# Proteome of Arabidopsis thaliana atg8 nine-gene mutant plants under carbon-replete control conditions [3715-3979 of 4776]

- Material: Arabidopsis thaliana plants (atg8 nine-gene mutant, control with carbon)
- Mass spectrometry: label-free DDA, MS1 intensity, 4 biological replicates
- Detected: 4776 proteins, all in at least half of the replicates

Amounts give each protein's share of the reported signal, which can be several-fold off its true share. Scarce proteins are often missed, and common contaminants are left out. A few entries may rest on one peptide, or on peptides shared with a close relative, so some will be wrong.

rank	gene	description	amount (ppm)	found in
3715	At2g03430	Putative ankyrin	2.7	4/4
3716	IMPA3	Importin subunit alpha-3	2.7	4/4
3717	NAA25	N-terminal acetyltransferase B complex auxiliary subunit NAA25	2.7	4/4
3718	At4g37660	AT4g37660/F19F18_150	2.7	4/4
3719	At2g25620	Probable protein phosphatase 2C 22	2.7	4/4
3720	At4g36750	Probable NAD(P)H dehydrogenase (quinone) FQR1-like 2	2.7	4/4
3721	MRF2	MA3 DOMAIN-CONTAINING TRANSLATION REGULATORY FACTOR 2	2.7	4/4
3722	AGAL2	Alpha-galactosidase 2	2.7	4/4
3723	SYP121	Syntaxin-121	2.7	4/4
3724	At4g32940	Vacuolar-processing enzyme gamma-isozyme	2.7	4/4
3725	RBL15	Rhomboid-like protein 15	2.7	4/4
3726	At3g17340	ARM repeat superfamily protein	2.7	2/4
3727	UGT79B8	UDP-glycosyltransferase 79B8	2.7	4/4
3728	At4g15930	Dynein light chain	2.7	4/4
3729	At1g65020	At1g65020	2.7	4/4
3730	LSM1B	Sm-like protein LSM1B	2.7	4/4
3731	WHY2	Single-stranded DNA-binding protein WHY2, mitochondrial	2.7	4/4
3732	PFK2	ATP-dependent 6-phosphofructokinase 2	2.7	4/4
3733	MGL	Methionine gamma-lyase	2.7	4/4
3734	At1g60770	Large ribosomal subunit protein mL101 (rPPR4)	2.7	4/4
3735	At3g49320	Metal-dependent protein hydrolase	2.7	4/4
3736	At3g59480	Probable fructokinase-4	2.6	4/4
3737	RHON1	Rho-N domain-containing protein 1, chloroplastic	2.6	4/4
3738	TIC22L	Protein TIC 22-like, chloroplastic	2.6	4/4
3739	At2g29320	Tropinone reductase homolog At2g29320	2.6	4/4
3740	AT3G23760.1	Transferring glycosyl group transferase	2.6	4/4
3741	ASK4	SKP1-like protein 4	2.6	4/4
3742	At1g48090	Calcium-dependent lipid-binding family protein	2.6	4/4
3743	At1g71790	F-actin-capping protein subunit beta	2.6	4/4
3744	PDF2.3	Defensin-like protein 1	2.6	4/4
3745	At3g45310	Thiol protease aleurain-like	2.6	4/4
3746	At5g62290	Chloride conductance regulatory protein ICln	2.6	3/4
3747	At2g16460	Uncharacterized protein	2.6	4/4
3748	At5g09890	nuclear Dbf2-related 8	2.6	4/4
3749	At5g61820	Stress up-regulated Nod 19 protein	2.6	4/4
3750	At4g00560	NAD(P)-binding Rossmann-fold superfamily protein	2.6	2/4
3751	At1g43900	Probable protein phosphatase 2C 11	2.6	4/4
3752	At3g28700	Protein arginine methyltransferase NDUFAF7	2.6	4/4
3753	CAF1-6	Probable CCR4-associated factor 1 homolog 6	2.6	4/4
3754	At3g43540	Initiation factor 4F subunit (DUF1350)	2.6	4/4
3755	At2g46780	RRM domain-containing protein	2.6	4/4
3756	PFK6	ATP-dependent 6-phosphofructokinase 6	2.6	4/4
3757	At5g65840	Thioredoxin superfamily protein	2.6	4/4
3758	CEP2	KDEL-tailed cysteine endopeptidase CEP2	2.6	4/4
3759	LCD	L-cysteine desulfhydrase	2.6	4/4
3760	At1g32160	At1g32160/F3C3_6	2.6	4/4
3761	At4g39150	AT4g39150/T22F8_50	2.5	4/4
3762	JOX2	Jasmonate-induced oxygenase 2	2.5	4/4
3763	APK2	Adenylyl-sulfate kinase 2, chloroplastic	2.5	4/4
3764	SYP32	Syntaxin-32	2.5	4/4
3765	TPR4	Topless-related protein 4	2.5	4/4
3766	At3g15260	Probable protein phosphatase 2C 39	2.5	4/4
3767	MSRB7	Peptide methionine sulfoxide reductase B7	2.5	4/4
3768	At3g05520	F-actin-capping protein subunit alpha	2.5	4/4
3769	BBR	E3 ubiquitin ligase BIG BROTHER-related	2.5	4/4
3770	PAF2	Proteasome subunit alpha type-1-B	2.5	4/4
3771	At2g03780	At2g03780	2.5	4/4
3772	AT3G56430.1	AtTim21-like 2	2.5	4/4
3773	At5g55180	glucan endo-1,3-beta-D-glucosidase	2.5	4/4
3774	NDB2	External alternative NAD(P)H-ubiquinone oxidoreductase B2, mitochondrial	2.5	4/4
3775	PDF1B	Peptide deformylase 1B, chloroplastic/mitochondrial	2.5	4/4
3776	At3g51890	Clathrin light chain 3	2.5	4/4
3777	SRK2B	Serine/threonine-protein kinase SRK2B	2.5	4/4
3778	DJC76	Chaperone protein dnaJ C76, chloroplastic	2.5	4/4
3779	At5g06830	CDK5RAP3 protein homolog	2.5	4/4
3780	CYP18-2	Peptidyl-prolyl cis-trans isomerase CYP18-2	2.5	4/4
3781	TPR2	Topless-related protein 2	2.5	4/4
3782	SMAP1	Small acidic protein 1	2.5	4/4
3783	CSLB2	Cellulose synthase-like protein B2	2.5	4/4
3784	At2g01190	PIGMENT DEFECTIVE 331	2.5	4/4
3785	At5g02590	Tetratricopeptide repeat (TPR)-like superfamily protein	2.5	4/4
3786	At1g76810	Translation initiation factor IF-2 like protein	2.5	4/4
3787	MTERF4	Transcription termination factor MTERF4, chloroplastic	2.5	4/4
3788	GLP10	Germin-like protein subfamily 2 member 4	2.5	4/4
3789	UBP10	Ubiquitin carboxyl-terminal hydrolase 10	2.5	4/4
3790	At5g64380	fructose-bisphosphatase	2.5	4/4
3791	CPN60B4	Chaperonin 60 subunit beta 4, chloroplastic	2.5	3/4
3792	At2g31240	Putative kinesin light chain	2.5	4/4
3793	CESA3	Cellulose synthase A catalytic subunit 3 [UDP-forming]	2.5	4/4
3794	RANBPM	Ran-binding protein M homolog	2.5	4/4
3795	AT4G22010.1	SKU5 similar 4	2.5	4/4
3796	At5g08650	Translation factor GUF1 homolog, chloroplastic	2.5	4/4
3797	CYP71A14	Cytochrome P450 71A14	2.4	4/4
3798	DCAF1	DDB1- and CUL4-associated factor homolog 1	2.4	4/4
3799	WDR55	WD repeat-containing protein 55	2.4	4/4
3800	PPD2	PsbP domain-containing protein 2, chloroplastic	2.4	4/4
3801	At3g17780	Endoplasmic reticulum transmembrane protein	2.4	4/4
3802	MAEA	Protein MAEA homolog	2.4	4/4
3803	CYP40	Peptidyl-prolyl cis-trans isomerase CYP40	2.4	4/4
3804	TOM20-3	Mitochondrial import receptor subunit TOM20-3	2.4	3/4
3805	At3g57990	Uncharacterized protein	2.4	4/4
3806	PREP2	Presequence protease 2, chloroplastic/mitochondrial	2.4	4/4
3807	NPF8.3	Protein NRT1/ PTR FAMILY 8.3	2.4	3/4
3808	At5g45020	AT5g45020/K21C13_21	2.4	4/4
3809	FAD7	sn-2 acyl-lipid omega-3 desaturase (ferredoxin), chloroplastic	2.4	4/4
3810	ASE1	Amidophosphoribosyltransferase 1, chloroplastic	2.4	4/4
3811	At1g26170	ARM repeat superfamily protein	2.4	4/4
3812	At1g07480	Uncharacterized protein	2.4	4/4
3813	ABC1K8	Protein ACTIVITY OF BC1 COMPLEX KINASE 8, chloroplastic	2.4	4/4
3814	EYA	Protein phosphatase EYA	2.4	4/4
3815	At3g46630	Uncharacterized protein	2.4	4/4
3816	DBR1	Lariat debranching enzyme	2.4	4/4
3817	AGL82	Agamous-like MADS-box protein AGL82	2.4	4/4
3818	SOT11	Cytosolic sulfotransferase 11	2.4	4/4
3819	TATA	Sec-independent protein translocase protein TATA, chloroplastic	2.4	3/4
3820	PRS3	Ribose-phosphate pyrophosphokinase 3, chloroplastic	2.4	4/4
3821	RH26	DEAD-box ATP-dependent RNA helicase 26	2.4	4/4
3822	MYB23	Transcription factor MYB23	2.4	4/4
3823	RABA1C	Ras-related protein RABA1c	2.3	4/4
3824	At5g02740	Uncharacterized protein At5g02740	2.3	4/4
3825	ABCG38	ABC transporter G family member 38	2.3	4/4
3826	KOC1	Protein KINASE OF THE OUTER CHLOROPLAST MEMBRANE 1	2.3	4/4
3827	ACA2	Calcium-transporting ATPase 2, plasma membrane-type	2.3	4/4
3828	S-ACP-DES2	Stearoyl-[acyl-carrier-protein] 9-desaturase 2, chloroplastic	2.3	4/4
3829	GLN1-5	Glutamine synthetase cytosolic isozyme 1-5	2.3	4/4
3830	VSR3	Vacuolar-sorting receptor 3	2.3	4/4
3831	At5g38020	At5g38020	2.3	4/4
3832	FOLB1	Dihydroneopterin aldolase 1	2.3	4/4
3833	GNA1	Glucosamine 6-phosphate N-acetyltransferase	2.3	4/4
3834	At1g19540	NmrA-like domain-containing protein	2.3	4/4
3835	IPS1	Inositol-3-phosphate synthase isozyme 1	2.3	4/4
3836	DHS	Deoxyhypusine synthase	2.3	4/4
3837	At4g20830	Berberine bridge enzyme-like 19	2.3	4/4
3838	At4g31890	ARM repeat superfamily protein	2.3	3/4
3839	ML5	Protein MEI2-like 5	2.3	4/4
3840	UGT73C6	UDP-glycosyltransferase 73C6	2.3	4/4
3841	TRI	Tropinone reductase homolog At2g29330	2.3	4/4
3842	SAE1A	SUMO-activating enzyme subunit 1A	2.3	4/4
3843	At5g35170	Adenylate kinase 5, chloroplastic	2.3	4/4
3844	URE	Urease	2.3	4/4
3845	AT2G34430.1	light-harvesting chlorophyll-protein complex II subunit B1, LIGHT-HARVESTING CHLOROPHYLL-PROTEIN COMPLEX II SUBUNIT B1	2.3	4/4
3846	VPS53	Vacuolar protein sorting-associated protein 53 A	2.3	3/4
3847	PLP3B	Thioredoxin domain-containing protein PLP3B	2.3	4/4
3848	At4g28780	GDSL esterase/lipase At4g28780	2.2	4/4
3849	BGLU8	Beta-glucosidase 8	2.2	4/4
3850	CUT1	3-ketoacyl-CoA synthase 6	2.2	4/4
3851	CDKB1-2	Cyclin-dependent kinase B1-2	2.2	4/4
3852	At5g02940	Putative ion channel POLLUX-like 1	2.2	4/4
3853	APUM5	Pumilio homolog 5	2.2	4/4
3854	At5g26800	FUNCTIONS IN: molecular_function unknown	2.2	4/4
3855	PRN2	Pirin-like protein 2	2.2	4/4
3856	RPI2	Probable ribose-5-phosphate isomerase 2	2.2	4/4
3857	UGD1	UDP-glucose 6-dehydrogenase 1	2.2	4/4
3858	KPHMT1	3-methyl-2-oxobutanoate hydroxymethyltransferase 1, mitochondrial	2.2	4/4
3859	PME57	Putative pectinesterase 57	2.2	4/4
3860	SBT1.8	Subtilisin-like protease SBT1.8	2.2	4/4
3861	At2g36835	(thale cress) hypothetical protein	2.2	4/4
3862	At1g55980	FAD/NAD(P)-binding oxidoreductase family protein	2.2	4/4
3863	PUB13	U-box domain-containing protein 13	2.2	4/4
3864	At1g54780	UPF0603 protein At1g54780, chloroplastic	2.2	4/4
3865	ADT1	Arogenate dehydratase/prephenate dehydratase 1, chloroplastic	2.2	4/4
3866	PGL4	Probable 6-phosphogluconolactonase 4	2.2	4/4
3867	MCM2	DNA replication licensing factor MCM2	2.2	4/4
3868	COG2	Conserved oligomeric Golgi complex subunit 2	2.2	4/4
3869	At3g09580	(thale cress) hypothetical protein	2.2	4/4
3870	PAP29	Probable inactive purple acid phosphatase 29	2.2	4/4
3871	VHA-c''2	V-type proton ATPase subunit c''2	2.2	4/4
3872	GCS2	Alpha-glucosidase 2	2.2	4/4
3873	RABG3E	Ras-related protein RABG3e	2.2	4/4
3874	At3g26770	Alcohol dehydrogenase-like protein	2.2	4/4
3875	At5g24710	Transducin/WD40-2 Protien	2.2	4/4
3876	At1g15790	F7H2.13 protein	2.2	4/4
3877	ADT5	Arogenate dehydratase 5, chloroplastic	2.2	4/4
3878	ABCG34	ABC transporter G family member 34	2.1	4/4
3879	RABF2A	Ras-related protein RABF2a	2.1	3/4
3880	At1g42525	Cysteine proteinase superfamily protein	2.1	4/4
3881	At4g08320	tetratricopeptide repeat 8	2.1	4/4
3882	RBG6	Small ribosomal subunit protein mS86	2.1	4/4
3883	MPK9	Mitogen-activated protein kinase 9	2.1	4/4
3884	PER1	1-Cys peroxiredoxin PER1	2.1	4/4
3885	ycf2-A	Protein Ycf2	2.1	4/4
3886	COG1	Conserved oligomeric Golgi complex subunit 1	2.1	4/4
3887	At1g77122	At1g77122	2.1	4/4
3888	At1g79260	Peroxynitrite isomerase Rv2717c	2.1	4/4
3889	At4g12340	AT4g12340/T4C9_180	2.1	4/4
3890	At5g10780	ER membrane protein complex subunit 4	2.1	4/4
3891	At2g23090	Uncharacterized protein At2g23090	2.1	4/4
3892	TRZ3	tRNase Z TRZ3, mitochondrial	2.1	4/4
3893	GH3.5	Indole-3-acetic acid-amido synthetase GH3.5	2.1	4/4
3894	At3g52155	Uncharacterized protein At3g52155, chloroplastic	2.1	4/4
3895	FTSHI2	Probable inactive ATP-dependent zinc metalloprotease FTSHI 2, chloroplastic	2.1	4/4
3896	EXLA1	Expansin-like A1	2.1	4/4
3897	At1g53900	Translation initiation factor eIF2B subunit alpha	2.1	4/4
3898	At1g48200	At1g48200	2.1	4/4
3899	NRP2	NAP1-related protein 2	2.1	4/4
3900	At5g65910	BSD domain-containing protein	2.1	4/4
3901	At5g18420	CCR4-NOT transcription complex subunit 11	2.1	4/4
3902	UGT72D1	UDP-glycosyltransferase 72D1	2.1	4/4
3903	PAO	Pheophorbide a oxygenase, chloroplastic	2.1	4/4
3904	At4g33110	S-adenosyl-L-methionine-dependent methyltransferases superfamily protein	2.1	4/4
3905	At5g23250	Succinate--CoA ligase [ADP-forming] subunit alpha-2, mitochondrial	2.1	4/4
3906	PRR1	Pinoresinol reductase 1	2.1	4/4
3907	SAC6	Phosphoinositide phosphatase SAC6	2.1	4/4
3908	RD19C	Probable cysteine protease RD19C	2.1	4/4
3909	PH1	Pleckstrin homology domain-containing protein 1	2.1	4/4
3910	At1g09794	Cx9C motif-containing protein 4	2.1	4/4
3911	CLSC5	Probable methyltransferase At1g29790	2.1	4/4
3912	LRR2	Leucine-rich repeat protein 2	2.1	4/4
3913	At1g02460	(thale cress) hypothetical protein	2.1	4/4
3914	PAT24	Protein S-acyltransferase 24	2.1	4/4
3915	RABA2C	Ras-related protein RABA2c	2.1	4/4
3916	PFD2	Prefoldin subunit 2	2.1	4/4
3917	AT5G65530.1	Arabidopsis receptor-like cytoplasmic kinase AtRLCK VI_A3	2.1	4/4
3918	GAMMACA1	Gamma carbonic anhydrase 1, mitochondrial	2	3/4
3919	SP1L3	Protein SPIRAL1-like 3	2	4/4
3920	At5g61910	DCD (Development and Cell Death) domain protein	2	4/4
3921	NIFU1	NifU-like protein 1, chloroplastic	2	4/4
3922	CAMTA3	Calmodulin-binding transcription activator 3	2	4/4
3923	STP1	Sugar transport protein 1	2	4/4
3924	TIC62	Protein TIC 62, chloroplastic	2	4/4
3925	At3g05100	Methyltransferase type 12 domain-containing protein	2	4/4
3926	CPSF100	Cleavage and polyadenylation specificity factor subunit 2	2	4/4
3927	SOT5	Cytosolic sulfotransferase 5	2	4/4
3928	SWEET11	Bidirectional sugar transporter SWEET11	2	4/4
3929	LYM1	LysM domain-containing GPI-anchored protein 1	2	4/4
3930	At2g30170	Probable protein phosphatase 2C 26	2	4/4
3931	ATG9	Autophagy-related protein 9	2	4/4
3932	KIC	Calcium-binding protein KIC	2	4/4
3933	ENODL17	Early nodulin-like protein 17	2	4/4
3934	At1g14345	NAD(P)-linked oxidoreductase superfamily protein	2	3/4
3935	At3g26760	Alcohol dehydrogenase-like protein	2	4/4
3936	At3g03320	ASCH domain-containing protein	2	4/4
3937	At4g34150	At4g34150	2	4/4
3938	At1g09290	Uncharacterized protein At1g09290	2	4/4
3939	SCPL7	Serine carboxypeptidase-like 7	2	2/4
3940	VPS45	Vacuolar protein sorting-associated protein 45 homolog	2	4/4
3941	NOP5-1	Probable nucleolar protein 5-1	2	4/4
3942	At5g01210	AT5g01210/F7J8_190	2	4/4
3943	COG8	Conserved oligomeric Golgi complex subunit 8	1.9	4/4
3944	FAX3	Protein FATTY ACID EXPORT 3, chloroplastic	1.9	4/4
3945	RMD5	Protein RMD5 homolog	1.9	4/4
3946	EPSIN2	Clathrin interactor EPSIN 2	1.9	4/4
3947	At3g06035	Uncharacterized GPI-anchored protein At3g06035	1.9	4/4
3948	PPD3	PsbP domain-containing protein 3, chloroplastic	1.9	4/4
3949	At4g24175	Uncharacterized protein	1.9	4/4
3950	EMB506	Ankyrin repeat domain-containing protein EMB506, chloroplastic	1.9	4/4
3951	ASG2	Protein ALTERED SEED GERMINATION 2	1.9	4/4
3952	GSTL1	Glutathione S-transferase L1	1.9	4/4
3953	CFIS2	Pre-mRNA cleavage factor Im 25 kDa subunit 2	1.9	4/4
3954	XCP1	Cysteine protease XCP1	1.9	4/4
3955	KDSB	3-deoxy-manno-octulosonate cytidylyltransferase, mitochondrial	1.9	4/4
3956	SYP132	Syntaxin-132	1.9	4/4
3957	At4g10970	UAP56-interacting export factor 1	1.9	4/4
3958	SPI	Protein SPIRRIG	1.9	4/4
3959	CRC	12S seed storage protein CRC	1.9	3/4
3960	At5g12190	Splicing factor 3B subunit 6-like protein	1.9	4/4
3961	SFH6	Phosphatidylinositol/phosphatidylcholine transfer protein SFH6	1.9	4/4
3962	At3g12010	C18orf8	1.9	4/4
3963	AT4G23820.1		1.9	4/4
3964	QQT2	GPN-loop GTPase QQT2	1.9	4/4
3965	PXN	Peroxisomal nicotinamide adenine dinucleotide carrier	1.9	4/4
3966	NHL3	NDR1/HIN1-like protein 3	1.9	4/4
3967	HNL	Alpha-hydroxynitrile lyase	1.8	4/4
3968	At5g62930	GDSL esterase/lipase At5g62930	1.8	4/4
3969	AT5G54870.1		1.8	4/4
3970	PERK1	Proline-rich receptor-like protein kinase PERK1	1.8	4/4
3971	WPP1	WPP domain-containing protein 1	1.8	4/4
3972	TET3	Tetraspanin-3	1.8	4/4
3973	At2g18510	EMBRYO DEFECTIVE 2444	1.8	4/4
3974	IOS1	LRR receptor-like serine/threonine-protein kinase IOS1	1.8	4/4
3975	IJ	Protein Iojap, chloroplastic	1.8	4/4
3976	RRP41L	Exosome complex component RRP41-like	1.8	4/4
3977	At2g36360	AT2G36360 protein	1.8	4/4
3978	NOP2A	25S rRNA (cytosine-C(5))-methyltransferase NOP2A	1.8	4/4
3979	RPS15D	Small ribosomal subunit protein uS19x	1.8	4/4